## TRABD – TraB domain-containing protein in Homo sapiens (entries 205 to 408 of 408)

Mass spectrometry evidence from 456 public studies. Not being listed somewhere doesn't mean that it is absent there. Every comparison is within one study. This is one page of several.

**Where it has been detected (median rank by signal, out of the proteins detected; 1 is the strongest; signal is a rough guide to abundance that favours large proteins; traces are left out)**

induced neurons | no. 4200 of 7000 (2 studies, 4000 to 4300)
soleus muscle | no. 3800 of 5800 (1 study)
PC-3 cells | no. 4300 of 7500 (5 studies, 4300 to 6200)
HT-29 cells | no. 4600 of 8300 (4 studies, 3100 to 6400)
vertebra | no. 3800 of 5700 (1 study)
tumor pericytes | no. 3800 of 5600 (1 study)
fibroblasts (Homo sapiens with Human betaherpesvirus 5) | no. 4200 of 6900 (1 study)
colorectal tumor | no. 4600 of 8000 (2 studies, 3000 to 6100)
HaCaT cells | no. 4800 of 9000 (2 studies, 4600 to 5000)
LS1034 cells | no. 4500 of 7900 (1 study)
SaOS-2 cells | no. 4300 of 7000 (1 study)
UT-7 cells | no. 3900 of 5900 (1 study)
mobilized peripheral blood CD34+ cells | no. 4700 of 8300 (1 study)
DU145 cells | no. 4000 of 6000 (1 study)
HCT-15 cells | no. 3800 of 5400 (1 study)
neural progenitor cells | no. 4400 of 7500 (2 studies, 4200 to 4600)
colon organoids | no. 4400 of 7500 (1 study)
MEL202 R625G-DEG cells | no. 4600 of 7900 (1 study)
NALM-6 cells | no. 4600 of 8100 (1 study)
MV4-11 cells | no. 4300 of 7000 (4 studies, 3000 to 4800)
HFFF-TERT fibroblasts (Homo sapiens with Human betaherpesvirus 5) | no. 4100 of 6200 (1 study)
TEX cells | no. 4200 of 6800 (1 study)
embryoid bodies | no. 4400 of 7200 (1 study)
A375 cells | no. 4600 of 8000 (4 studies, 3500 to 5200)
OPM-2 cells | no. 4600 of 8100 (1 study)
liver sinusoidal endothelial cells | no. 4300 of 6800 (1 study)
lung endothelial cells | no. 4800 of 8500 (1 study)
SKOV3-IP1 cells | no. 4100 of 6300 (1 study)
1BR3-hTERT cells | no. 4500 of 7400 (1 study)
aortic endothelial cells | no. 4800 of 8600 (1 study)
brain endothelial cells | no. 4800 of 8500 (1 study)
GSC456 glioblastoma stem cells | no. 4400 of 7000 (1 study)
HPAC cells | no. 4100 of 6100 (1 study)
iPSC-derived cardiomyocytes | no. 4100 of 6200 (3 studies, 3300 to 4200)
DLD-1 cells | no. 5000 of 8900 (3 studies, 4400 to 5600)
mesangial cells | no. 4300 of 6800 (1 study)
SK-MEL-2 cells | no. 4700 of 8000 (1 study)
LPS141 cells | no. 4300 of 6600 (1 study)
iPSC-derived endothelial cells | no. 4300 of 6700 (1 study)
pancreatic islets | no. 4400 of 6900 (1 study)
kidney endothelial cells | no. 4900 of 8500 (1 study)
U-937 cells | no. 4200 of 6100 (4 studies, 2800 to 4700)
HUVEC-CS cells | no. 4100 of 5900 (1 study)
A-498 cells | no. 4600 of 7400 (1 study)
GAMG cells | no. 4600 of 7400 (1 study)
HUVEC | no. 4900 of 8500 (3 studies, 3900 to 5100)
Huh7 cells (Homo sapiens with SARS coronavirus) | no. 4300 of 6500 (1 study)
VL-17A cells | no. 4200 of 6100 (1 study)
liver metastasis | no. 4500 of 7000 (1 study)
cardiac endothelial cells | no. 5000 of 8400 (1 study)
AsPC-1 cells | no. 4500 of 6700 (1 study)
skin organoid epidermis | no. 4600 of 7100 (1 study)
GP2d cells | no. 4300 of 6200 (1 study)
IMR-90 cells | no. 4700 of 7500 (1 study)
MD55A3 cells | no. 4800 of 7700 (1 study)
glioblastoma cells | no. 5100 of 8700 (2 studies, 4600 to 5600)
blood outgrowth endothelial cells | no. 5000 of 8300 (1 study)
U1 cells (Homo sapiens with Human immunodeficiency virus 1) | no. 4500 of 6400 (1 study)
umbilical vein endothelial cells | no. 4500 of 6500 (1 study)
kidney tubulointerstitium | no. 4600 of 6800 (1 study)
melanoma | no. 4800 of 7300 (1 study)
A549-hACE2 cells | no. 4600 of 6700 (1 study)
T47D cells | no. 4700 of 6900 (1 study)
hESC-derived organoids | no. 4800 of 7200 (1 study)
iPSC-derived cardiac cells | no. 4700 of 6800 (1 study)
A549-hACE2 cells (Homo sapiens with Severe acute respiratory syndrome coronavirus 2) | no. 4700 of 6700 (1 study)
lentoid bodies | no. 5300 of 8700 (1 study)
LM2 cells | no. 5000 of 7400 (1 study)
Calu-3 cells (Homo sapiens with Severe acute respiratory syndrome coronavirus 2) | no. 5000 of 7500 (2 studies, 4800 to 5300)
foreskin fibroblasts | no. 5000 of 7200 (1 study)
Flp-In 293 cells | no. 5200 of 7700 (1 study)
dermal fibroblasts | no. 5100 of 7500 (2 studies, 4300 to 5900)
gastric cancer cell lines | no. 5100 of 7500 (1 study)
liver endothelial cells | no. 5500 of 8400 (1 study)
endothelial colony forming cells | no. 5500 of 8300 (1 study)
PANC-1 cells | no. 5400 of 7800 (1 study)
ARPE-19 cells | no. 5700 of 8300 (1 study)
lung | no. 6400 of 9800 (2 studies, 6000 to 6700)
NCI-H660 cells | no. 6400 of 9500 (1 study)

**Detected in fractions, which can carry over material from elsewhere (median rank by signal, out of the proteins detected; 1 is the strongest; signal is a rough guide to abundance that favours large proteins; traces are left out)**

HEK293 cells, polysome fractions 11-20 | no. 360 of 2300 (1 study)
HEK293 cells, mitochondria | no. 540 of 4200 (3 studies, 520 to 1100)
HCT116 cells, mitochondria | no. 520 of 2700 (1 study)
induced pluripotent stem cells, mitochondria-enriched membranes | no. 580 of 3300 (1 study)
U2OS cells, mitochondria | no. 510 of 2100 (1 study)
HAP1 cells, mitochondria | no. 680 of 2700 (1 study)
lung adenocarcinoma cell lines, membranes | no. 630 of 2200 (1 study)
HEK293 cells, polysome fractions 9-10 | no. 730 of 2900 (1 study)
SH-SY5Y cells, mitochondria | no. 740 of 3000 (1 study)
HEK293T cells, mitochondria | no. 770 of 2800 (1 study)

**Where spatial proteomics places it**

mitochondrion | NCI-H1568 cells, NCI-H1975 cells, NCI-H2009 cells, NCI-H727 cells, Flp-In 293 cells, MRC-5 cells, U2OS cells, HEK293 cells
mitochondrial membrane | HCC827 cells, MCF7 cells, NCI-H322 cells, U251 cells

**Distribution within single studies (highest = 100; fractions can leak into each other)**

upper aerodigestive tract cancer cell lines 100, skin cancer cell lines 81, biliary tract cancer cell lines 76, haematopoietic and lymphoid cancer cell lines 68, down to autonomic ganglia cancer cell lines 32
HCC1569 cells 100, SK-BR-3 cells 71, HCC70 cells 70, BT-549 cells 59, down to HCC1954 cells 41
BEL-1 cells cell surface 100, EBV B lymphoblastoid cells cell surface 76, RS4;11 cells cell surface 64, TOM-1 cells cell surface 61, down to SUP-B15 cells cell surface 34
Kasumi-10 cells 100, 380 cells 75, MN-60 cells 74, COG-LL-394h cells 66, down to MOLT-14 cells 28
SU.86.86 cells 100, KYSE-270 cells 57, TT cells 40, COR-L24 cells 4
Jurkat cells 100, CAL-33 cells 52, HEK293T cells 49, SK-N-AS cells 26
HuH-6 cells 100, HepG2 cells 83, PLC/PRF/5 cells 79, Huh7 cells 67, down to SNU-182 cells 28
Jurkat cells 100, A431 cells 97, NCI-H1975 cells 53, NCI-H2030 cells 50, down to SK-MEL-2 cells 23
fractions of neural stem cells: cytosol 100, whole 99, nucleus 41

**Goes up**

22Rv1 prostate cancer cells vs benign RWPE-1 cells, both in MEM — human 22Rv1 prostate cancer cells vs human RWPE-1 benign prostate epithelial cells — 2.1× (n=3)
ITM2B knockdown vs control — migrasomes purified from human 786-O renal carcinoma cells — 1.6× (n=3)
EBV infection (4 days) vs uninfected — primary B cells isolated from human peripheral blood and cultured — 2× (n=3)
EBV infection (7 days) vs uninfected — primary B cells isolated from human peripheral blood and cultured — 1.8× (n=3)
EBV infection (14 days) vs uninfected — primary B cells isolated from human peripheral blood and cultured — 1.8× (n=3)
EBV infection (28 days) vs uninfected — primary B cells isolated from human peripheral blood and cultured — 2.1× (n=3)
L444P GCase overexpression vs empty vector — human Flp-In T-REx HEK293 cells inducibly expressing V5-FLAG-tagged GCase or empty vector — 1.5× (n=2)
GTPBP8 knockout vs wild type — mitochondria isolated from human HEK293 cells — 1.5× (n=3)
MFN2-FLAG re-expression vs MFN2 knockout — human HEK293 cells — 2.2× (n=5)
HCMV infection (72 h) vs mock, in wild-type cells — human HFF-1 foreskin fibroblasts — 1.6× (n=4)
iPSC 201B7 vs parental dermal fibroblasts — human induced pluripotent stem cells 201B7 vs human dermal fibroblasts HDF1388 in culture — 2.2× (n=3)
day 17 of differentiation vs day 0 iPSCs — human Ff-I01 iPSCs differentiated into hepatocyte-like cells in 2D culture — 2× (n=2)
imatinib-resistant ImR vs parental K562, both drug-free — human K562 chronic myeloid leukemia cells and their imatinib-resistant derivative ImR — 1.4× (n=4)
LNCaP prostate cancer cells vs benign RWPE-1 cells, both in MEM — human LNCaP prostate cancer cells vs human RWPE-1 benign prostate epithelial cells — 1.8× (n=3)
cisplatin-resistant vs cisplatin-sensitive — human MDA-MB-231 triple-negative breast cancer cells — 1.9× (n=3)
interferon gamma (M1 polarisation) vs M-CSF-only control — surface proteins of human monocyte-derived macrophages differentiated in culture from CD14+ blood monocytes — 2× (n=2)
interleukin-4 (M2a polarisation) vs M-CSF-only control — surface proteins of human monocyte-derived macrophages differentiated in culture from CD14+ blood monocytes — 2.3× (n=2)
M1 polarization (LPS + IFN-gamma) vs M2 polarization (IL-4 + IL-13) — in vitro polarized macrophages derived from blood monocytes of healthy donors — 1.9× (n=3)
5 uM brequinar (24 h) vs DMSO — human PaTu-8988T pancreatic cancer cells — 1.4× (n=3)
PC3 prostate cancer cells vs benign RWPE-1 cells, both in MEM — human PC3 prostate cancer cells vs human RWPE-1 benign prostate epithelial cells — 2.2× (n=3)
rosiglitazone vs DMSO (8 days) — in vitro differentiated human SGBS adipocytes — 1.5× (n=3)
10 µM TBBPS vs DMSO (8 days) — in vitro differentiated human SGBS adipocytes — 1.6× (n=4)
retinoic acid in 10% FBS for 6 days vs undifferentiated — human SH-SY5Y neuroblastoma cells — 4.1× (n=3)
retinoic acid then retinoic acid plus TPA in 10% FBS for 6 days vs undifferentiated — human SH-SY5Y neuroblastoma cells — 3.2× (n=3)
retinoic acid in 3% FBS for 6 days vs undifferentiated — human SH-SY5Y neuroblastoma cells — 3.5× (n=3)
TBXT-inhibiting DARPin D4 vs control DARPin E3_5, both with non-targeting sgRNA — human UM-Chor1 chordoma cells expressing Cas9 — 1.6× (n=3)

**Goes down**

BRAF-inhibitor-resistant A375R vs parental A375, both DMSO-treated — BRAF-inhibitor-resistant human A375R melanoma cells selected with PLX4032 vs human A375 melanoma cells — quantified only in A375 DMSO (n=4)
RTCB knockout vs non-targeting control, both pre-treated with interferon alpha — human A549 lung adenocarcinoma cells pre-treated with interferon alpha — 1.7× (n=4)
24 h after induction vs uninduced, both DMSO vehicle — chromatin fraction of human BLaER1 cells — 2.2× (n=3)
cortical organoids (IDMA medium) vs undifferentiated iPSCs — 10-week cortical organoids differentiated from human induced pluripotent stem cells vs human induced pluripotent stem cells (UCLiOO017-A-1 line) — quantified only in iPSC (n=3)
embryoid bodies vs iPSCs — embryoid bodies differentiated from human hi12 iPSCs vs human hi12 induced pluripotent stem cells — 1.3× (n=3)
embryoid body differentiation vs undifferentiated stem cells — embryoid bodies differentiated from human H9 embryonic stem cells vs human H9 embryonic stem cells — 1.5× (n=3)
embryoid body differentiation vs undifferentiated stem cells — embryoid bodies differentiated from human HS980 embryonic stem cells vs human HS980 embryonic stem cells — 1.3× (n=3)
MFN2 knockout vs wild type — human HEK293 cells — 2.5× (n=5)
chronic heat stress 39 °C for 1 day vs 37 °C, Hsp90β knockout — human HEK293T cells — 1.5× (n=3)
MVA infection with cytosine arabinoside (18 h) vs mock-infected — human HFFF-TERT telomerase-immortalised foreskin fibroblasts — 1.6× (n=2)
25 µM mitragynine (24 h) vs DMSO vehicle — human HT-29 colorectal adenocarcinoma cells — 2.8× (n=5)
50 µM mitragynine (24 h) vs DMSO vehicle — human HT-29 colorectal adenocarcinoma cells — 1.8× (n=5)
Zika virus infection vs mock, in empty-vector control cells — human Huh7.5 hepatoma cells transduced with lentivirus — 4.5× (n=4)
dengue virus 2 infection vs mock, in empty-vector control cells — human Huh7.5 hepatoma cells transduced with lentivirus — 2.8× (n=5)
DMAG-17 (3 days) vs untreated — proliferative early-passage human IMR90 lung fibroblasts — 2.3× (n=3)
Ngn2-induced neurons (18 days) vs hiPSCs — human hiPSC-derived Ngn2-induced neurons vs human hiPSCs — 3.1× (n=2)
day 2 vs day 0 of neuronal differentiation — H9 human embryonic stem cells differentiating into induced neurons by NGN2 induction — 1.3× (n=2)
day 4 vs day 0 of neuronal differentiation — H9 human embryonic stem cells differentiating into induced neurons by NGN2 induction — 1.9× (n=2)
day 6 vs day 0 of neuronal differentiation — H9 human embryonic stem cells differentiating into induced neurons by NGN2 induction — 2.4× (n=2)
day 8 vs day 0 of neuronal differentiation — H9 human embryonic stem cells differentiating into induced neurons by NGN2 induction — 2.4× (n=2); this study has 2 more such comparisons
day 7 of neuronal induction vs undifferentiated iPSCs — human iPSC-derived cells carrying doxycycline-inducible NGN2, cultured feeder-free — 2× (n=3)
day 14 of neuronal induction vs undifferentiated iPSCs — human iPSC-derived cells carrying doxycycline-inducible NGN2, cultured feeder-free — 1.7× (n=3)
iPSC-derived endothelial cells (day 21) vs undifferentiated iPSCs — human iPSC-derived endothelial cells vs human induced pluripotent stem cells — 2.4× (n=3)
day 10 of neuronal differentiation vs undifferentiated iPSCs — human KOLF2.1J iPSCs differentiated into neurons in culture — 2.8× (n=5)
day 14 of neuronal differentiation vs undifferentiated iPSCs — human KOLF2.1J iPSCs differentiated into neurons in culture — 2.7× (n=5)
day 21 of neuronal differentiation vs undifferentiated iPSCs — human KOLF2.1J iPSCs differentiated into neurons in culture — 2.7× (n=5)
day 28 of neuronal differentiation vs undifferentiated iPSCs — human KOLF2.1J iPSCs differentiated into neurons in culture — 6.2× (n=5)
apical-out suspension culture vs Matrigel culture, both in differentiation medium for 6 days — human jejunal enteroids derived from adult stem cells — 2.4× (n=4)
chronic BRAF-inhibitor resistant vs parental, both DMSO-treated — human K029A melanoma cells — 2.6× (n=3)
day 15 of differentiation vs day 0, wild type — human LUHMES cells differentiated towards neurons in culture — 2.2× (n=3)
STARD7 shRNA knockdown vs control shRNA — human MCF7 breast cancer cells — 1.8× (n=3)
COX4I1 sgRNA vs control sgRNA — mitochondria isolated from human MOLM-13 Cas9-expressing leukemia cells — 1.5× (n=3)
5 uM brequinar (7 days) vs DMSO — human PaTu-8902 pancreatic cancer cells — 1.4× (n=3)
doxycycline-induced EWSR1-FLI1 knockdown vs untreated — human RD-ES Ewing sarcoma cells with doxycycline-inducible EWSR1-FLI1 shRNA — 1.5× (n=3)
day 8 vs day 0 of neuronal induction, 2D culture — human ReNcell neural stem cells differentiated into neurons — 1.9× (n=2)
day 18 vs day 0 of neuronal induction, 2D culture — human ReNcell neural stem cells differentiated into neurons — 1.8× (n=2)
day 3 vs day 0 of neuronal induction, 3D culture — human ReNcell neural stem cells differentiated into neurons — 1.4× (n=2)
day 8 vs day 0 of neuronal induction, 3D culture — human ReNcell neural stem cells differentiated into neurons — 1.4× (n=2)
day 18 vs day 0 of neuronal induction, 3D culture — human ReNcell neural stem cells differentiated into neurons — 1.4× (n=2)
10 µM TBBPA vs DMSO (4 days) — in vitro differentiated human SGBS adipocytes — 2.7× (n=4)
10 µM TCBPA vs DMSO (4 days) — in vitro differentiated human SGBS adipocytes — 2.2× (n=4)
10 µM TBBPA vs DMSO (8 days) — in vitro differentiated human SGBS adipocytes — 2× (n=4)
10 µM TCBPA vs DMSO (8 days) — in vitro differentiated human SGBS adipocytes — 1.7× (n=4)
differentiated vs undifferentiated, wild type — human SH-SY5Y neuroblastoma cells — 2.4× (n=3)
EL133 vs DMSO — human U2OS cells — 1.8× (n=4)

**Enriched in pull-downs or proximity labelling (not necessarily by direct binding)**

FLAG-SPSB1 pull-down vs empty vector pull-down — anti-FLAG pull-downs from human 293FT cells — quantified only in SPSB1 bait (n=4)
FLAG-PLIN5 pull-down vs FLAG-β-Gal pull-down — anti-FLAG pull-downs from human AC16 cardiomyocytes — quantified only in PLIN5 wt IP (n=3)
NDUFA9 pull-down vs mitochondrial-targeted control, empty vector, DMSO — streptavidin pull-downs of mitochondrial fractions from human cultured cells expressing TurboID (BF) fusions — 2.5× (n=3)
SH-SZT2 pull-down (starved) vs SH-GFP pull-down — anti-Strep pull-downs from human HEK293 Flp-In T-REx cells inducibly expressing SH-tagged bait — quantified only in SZT2 starved (n=6)
ATP5MG-tFT pull-down vs pull-down from cells without fusion protein — GFP-Trap pull-downs from human HEK293 Flp-In T-REx cells — 5.1× (n=4)
GTPBP8 S124A-BirA* vs mitochondrial targeting sequence-BirA* control — streptavidin pull-downs of biotinylated proteins from mitochondria of human HEK293 Flp-In T-REx cells expressing BirA* fusions — 2.5× (n=3)
FLAG-TOM20 pull-down vs control pull-down — anti-FLAG pull-downs of mitochondria from human HEK293 Flp-In T-REx cells — 15× (n=4)
TOMM22-FLAG pull-down vs empty vector control — anti-FLAG pull-downs from mitochondria of human HEK293T cells — 51× (n=3)
TOMM22-FLAG pull-down vs empty vector pull-down — anti-FLAG pull-downs from mitochondria of human HEK293T cells — 49× (n=4)
TOMM22-FLAG pull-down vs empty vector pull-down, both after tBu-PhoX crosslinking — anti-FLAG pull-downs from mitochondria of human HEK293T cells — 92× (n=5)
BBS6-GFP pull-down vs GFP alone — anti-GFP pull-downs from human HEK293T cells transfected with GFP constructs — quantified only in BBS6 bait (n=4)
AFG3L2-His pull-down vs cells without His-tagged bait — anti-His pull-downs from human HEK293T Flp-In T-REx cells after DSP cross-linking and digitonin lysis — 2.7× (n=4)
wild-type envelope pull-down vs control pull-down — anti-FLAG pull-downs from human Huh7 cells expressing FLAG-tagged dengue virus envelope protein — 8.9× (n=3)
E273T envelope pull-down vs control pull-down — anti-FLAG pull-downs from human Huh7 cells expressing FLAG-tagged dengue virus envelope protein — 14× (n=3)
mEGFP-SEC22B pull-down vs mEGFP alone pull-down — GFP-Trap pull-downs from lentivirally transduced human HUVECs — quantified only in SEC22B-GFP (n=3)
probe 5b (2 µM, 1 h) vs DMSO — probe-labelled proteins enriched by NeutrAvidin pull-down from human Jurkat cells — 2.4× (n=3)
HA-FLAG-CCNF pull-down vs HA-FLAG-TBC1D7 pull-down — anti-HA pull-downs from human SH-SY5Y cells stably expressing HA-FLAG-tagged proteins — quantified only in CCNF bait (n=3)
probe 2 vs Navtemadlin alone without probe — streptavidin-enriched proteins from human SJSA-1 cells photo-crosslinked with clickable probes — quantified only in Probe 2 (n=4)
OB-b3 probe (1 µM) vs null probe (20 µM) — biotin-azide Neutravidin pull-downs of photo-crosslinked probe-labelled proteins from human SJSA-1 cells — quantified only in OB-b3 probe (n=4)
OP-1 probe (10 µM) vs null probe (20 µM) — biotin-azide Neutravidin pull-downs of photo-crosslinked probe-labelled proteins from human SJSA-1 cells — quantified only in OP-1 probe (n=4)
PP-2 probe (5 µM) vs null probe (20 µM) — biotin-azide Neutravidin pull-downs of photo-crosslinked probe-labelled proteins from human SJSA-1 cells — quantified only in PP-2 probe (n=4)
probe PP-2 vs parent compound without probe — biotin-neutravidin enrichments of photo-crosslinked, clicked proteins from human SJSA-1 osteosarcoma cells — quantified only in probe (n=4)
APEX2-ULK1-K46I vs APEX2 alone, both tethered to mitochondria — APEX2 proximity-labelling streptavidin pull-downs from human U2OS Flp-In T-REx cells expressing mitochondria-anchored FRB-FIS1 — 3.2× (n=3)

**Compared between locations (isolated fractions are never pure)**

membrane/organelle fraction vs cytosol, resting cells — Homo sapiens CD4+ T cells — 3.8× higher (n=3)
fibroblastic foci vs IPF alveoli — laser-capture microdissected formalin-fixed lung tissue from humans — 5.1× lower (n=12)
foreskin fibroblasts vs H9 embryonic stem cells — Homo sapiens — 1.6× lower (n=3)
foreskin fibroblasts vs HS980 embryonic stem cells — Homo sapiens — 1.6× lower (n=3)
HT-29 cells vs iPSCs — Homo sapiens — 1.5× lower (n=3)
HUVECs vs iPSCs — Homo sapiens — 2.1× lower (n=3)
nucleus vs whole cell input — human neural stem cells — 2.5× lower (n=4)
nucleus vs cytosol — human neural stem cells — 2.5× lower (n=4)
ductal organoids vs exocrine tissue — Homo sapiens — quantified only in Ductal organoids (n=2)
islets vs exocrine tissue, non-pregnant — Homo sapiens — 1.6× lower (n=6)